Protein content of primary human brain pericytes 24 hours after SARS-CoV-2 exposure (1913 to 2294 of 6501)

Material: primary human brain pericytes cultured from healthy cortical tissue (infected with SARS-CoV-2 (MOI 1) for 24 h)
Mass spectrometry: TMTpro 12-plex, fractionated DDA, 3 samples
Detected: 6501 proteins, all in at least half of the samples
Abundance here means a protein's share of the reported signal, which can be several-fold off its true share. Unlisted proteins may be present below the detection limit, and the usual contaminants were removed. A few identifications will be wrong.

Rank	Gene name	Share (ppm)
1913	IFIH1	93
1914	NIPSNAP3A	93
1915	HBS1L	93
1916	TBCD	93
1917	CRELD1	93
1918	RPA2	93
1919	MECP2	92
1920	GLA	92
1921	TMT1A	92
1922	MTX1	92
1923	TXNDC17	92
1924	ALDH3A1	92
1925	PMVK	92
1926	PPP1R10	92
1927	PRKAA1	92
1928	ALG5	92
1929	PURB	92
1930	MRPL13	92
1931	MRPL3	92
1932	GNL2	91
1933	EDC4	91
1934	BRD4	91
1935	NAV1	91
1936	SGSH	91
1937	PPIH	91
1938	EXOC4	91
1939	NDUFS7	91
1940	PMM2	91
1941	AGPS	91
1942	SH3GLB2	91
1943	ECHDC1	90
1944	TRA2A	90
1945	ETFDH	90
1946	SCAF1	90
1947	ARF6	90
1948	SRM	90
1949	NMT1	90
1950	PON2	90
1951	IST1	90
1952	GCC2	90
1953	PSMB3	90
1954	PSMB10	90
1955	DNAJC11	90
1956	SCCPDH	90
1957	SPR	90
1958	DCUN1D1	89
1959	DNAJB4	89
1960	MTOR	89
1961	TUBB3	89
1962	CDH11	89
1963	CLNS1A	89
1964	LSM7	89
1965	RANBP3	89
1966	DDX18	89
1967	AP3M1	89
1968	MCCC2	89
1969	RAB31	89
1970	MAP1S	89
1971	HECTD1	89
1972	ISOC1	89
1973	CHMP5	89
1974	RPS27A	88
1975	GOLM1	88
1976	DIDO1	88
1977	VWA5A	88
1978	NMI	88
1979	NIBAN1	88
1980	RRP1B	88
1981	COPS5	88
1982	MICOS13	88
1983	GCLC	88
1984	IGBP1	88
1985	FABP4	87
1986	CDA	87
1987	VPS45	87
1988	RELA	87
1989	GNL1	87
1990	ENY2	87
1991	OXSR1	87
1992	CLCC1	87
1993	HIP1	87
1994	CLASP1	87
1995	UNC45A	87
1996	P3H3	87
1997	HSPA2	87
1998	SLC1A5	87
1999	DPM1	87
2000	RAB34	87
2001	CCDC22	86
2002	NCOR1	86
2003	UROD	86
2004	LYPLAL1	86
2005	PLPP3	86
2006	SLC44A2	86
2007	UBE2V2	86
2008	CCDC93	86
2009	CHMP2B	86
2010	AGK	86
2011	QPRT	86
2012	PTMS	85
2013	RAB35	85
2014	TIPRL	85
2015	QDPR	85
2016	COPS3	85
2017	RSF1	85
2018	SLC25A6	85
2019	WBP2	85
2020	PYCARD	85
2021	USP9X	85
2022	DCN	85
2023	SYNE2	84
2024	PRPF31	84
2025	DNTTIP2	84
2026	PLRG1	84
2027	RAB21	84
2028	RER1	84
2029	CYRIB	84
2030	TARS2	84
2031	MRPS7	84
2032	FIS1	84
2033	SNRPB	84
2034	TNS3	84
2035	BICD2	84
2036	IRF9	83
2037	MGAT1	83
2038	TSG101	83
2039	BET1	83
2040	UTP14A	83
2041	NAE1	83
2042	TOMM40	83
2043	GRN	83
2044	CHID1	83
2045	STAM	83
2046	PITPNB	83
2047	BCS1L	83
2048	SIL1	83
2049	CRABP2	82
2050	PTRH2	82
2051	CRELD2	82
2052	PDS5A	82
2053	RAB5C	82
2054	AARS2	82
2055	NBAS	82
2056	THOC1	82
2057	SUMO2	82
2058	UBXN1	82
2059	DIABLO	82
2060	SEPTIN10	82
2061	IGFBP7	82
2062	SEL1L	82
2063	SYNGR2	82
2064	MRPS15	81
2065	COL4A2	81
2066	MRPL9	81
2067	UFM1	81
2068	RRAS	81
2069	VPS4B	81
2070	DNASE2	81
2071	CPS1	81
2072	VRK1	81
2073	PTPN12	81
2074	ABHD12	81
2075	BRIX1	81
2076	EIF3M	81
2077	NDUFAB1	81
2078	PTK2B	81
2079	ACOT13	81
2080	RDH11	81
2081	CARM1	81
2082	CLPTM1	81
2083	IRF2BPL	81
2084	SUGP2	81
2085	DNAJC2	80
2086	NUDCD3	80
2087	ADRM1	80
2088	PPME1	80
2089	PDS5B	80
2090	YBX3	80
2091	SEPHS1	80
2092	ATP6V1G1	80
2093	EPN1	80
2094	SPTLC1	80
2095	PROCR	80
2096	IFIT2	80
2097	PPCS	80
2098	UMPS	80
2099	BOP1	80
2100	ACSF2	80
2101	PTPA	80
2102	GAPVD1	80
2103	SLC44A1	79
2104	TMEM245	79
2105	CSTF1	79
2106	TP53I3	79
2107	DDAH2	79
2108	EXOC5	79
2109	BCAT2	79
2110	RHEB	79
2111	PITHD1	79
2112	CUL5	79
2113	UBA3	79
2114	ZC3H13	79
2115	EIF2B5	79
2116	BIN3	79
2117	PGAM5	79
2118	TRAPPC3	78
2119	RAVER1	78
2120	TRIP6	78
2121	MRPS16	78
2122	DNAJC1	78
2123	OSTF1	78
2124	SNRNP40	78
2125	NDRG3	78
2126	COMMD3	78
2127	DTD1	78
2128	HEATR1	78
2129	CNTNAP1	78
2130	COA3	78
2131	PEX14	78
2132	SYNPO	77
2133	PIN4	77
2134	NLN	77
2135	LRBA	77
2136	STXBP5	77
2137	APP	77
2138	ADAM17	77
2139	HMMR	77
2140	CEBPZ	77
2141	ADAM15	77
2142	MRPL44	77
2143	DRG2	77
2144	PPHLN1	77
2145	TOLLIP	77
2146	WDR43	76
2147	OASL	76
2148	ACAP2	76
2149	TSPO	76
2150	KIF2A	76
2151	ANKHD1	76
2152	RALA	76
2153	MAN2A1	76
2154	DDX60	76
2155	VCAM1	76
2156	DYNLRB1	76
2157	UFC1	76
2158	EXOC2	76
2159	ALDH1A3	76
2160	BAZ1B	75
2161	NCAPD2	75
2162	YARS2	75
2163	ZMYND8	75
2164	ITPRID2	75
2165	LNPK	75
2166	MRPS25	75
2167	H2AX	75
2168	NOC2L	75
2169	SH3KBP1	75
2170	PSMB6	75
2171	DUSP23	75
2172	SNRPF	75
2173	PFKM	74
2174	SSR1	74
2175	GADD45GIP1	74
2176	PALS2	74
2177	ARF3	74
2178	MARCKS	74
2179	SNX9	74
2180	MCTS1	74
2181	UBXN4	74
2182	RDH14	74
2183	SLC25A11	74
2184	POGLUT1	74
2185	RIPK1	74
2186	IDH3G	74
2187	MYH16	74
2188	NFS1	74
2189	PLEKHA5	74
2190	MMAB	74
2191	ATP5MJ	74
2192	PDGFRA	73
2193	VTI1B	73
2194	USP47	73
2195	MRPS2	73
2196	ALDOC	73
2197	MRPS34	73
2198	MTHFD1L	73
2199	TOM1	73
2200	CCDC88A	73
2201	NECAP2	73
2202	NT5DC1	73
2203	NCBP1	73
2204	PIR	73
2205	TRIQK	73
2206	ADSL	73
2207	GGCT	73
2208	LANCL1	73
2209	GPKOW	73
2210	TLN2	73
2211	CTBP1	73
2212	TIMM50	73
2213	MRPL48	73
2214	PDPR	73
2215	SAMD9L	72
2216	NT5DC2	72
2217	SGPL1	72
2218	DNMBP	72
2219	RAB32	72
2220	TIAL1	72
2221	PTGS1	72
2222	RBM15	72
2223	SPATS2L	72
2224	ACADSB	72
2225	MRPL49	72
2226	NUP58	72
2227	CHMP1B	72
2228	MRPS30	72
2229	SPOCK1	72
2230	DNAJB12	72
2231	TCEAL4	72
2232	TBL3	72
2233	PLSCR1	72
2234	LYPLA1	72
2235	HEXA	72
2236	DDX39A	72
2237	MAP4K4	72
2238	ABHD10	72
2239	ITPA	72
2240	UIMC1	72
2241	LZTFL1	71
2242	FNDC3A	71
2243	CSNK2B	71
2244	NAPRT	71
2245	KPNA6	71
2246	ARHGAP18	71
2247	COPS6	71
2248	ATP6V1H	71
2249	GLUL	71
2250	RBM8A	71
2251	NFU1	71
2252	AATF	71
2253	CELF1	71
2254	ARHGEF2	71
2255	IL18	71
2256	SKIC2	71
2257	ACTR10	71
2258	AKAP13	70
2259	FAS	70
2260	ALG1	70
2261	PUS1	70
2262	MYG1	70
2263	ARF4	70
2264	SLC39A7	70
2265	DNMT1	70
2266	NUP62	70
2267	ACOX3	70
2268	DYNLL2	70
2269	SERPINB8	70
2270	DHX29	70
2271	RBBP6	70
2272	PNPLA6	70
2273	ARHGAP35	69
2274	CBR3	69
2275	NUDCD1	69
2276	YAP1	69
2277	UPP1	69
2278	APOL3	69
2279	HAT1	69
2280	NOSIP	69
2281	TM9SF4	69
2282	LSM2	69
2283	PELP1	69
2284	EHD4	69
2285	REPS1	69
2286	SYAP1	69
2287	RAB11FIP5	68
2288	BDH2	68
2289	FOXK1	68
2290	RPRD2	68
2291	WDR5	68
2292	PWP2	68
2293	DNAH9	68
2294	PKP2	68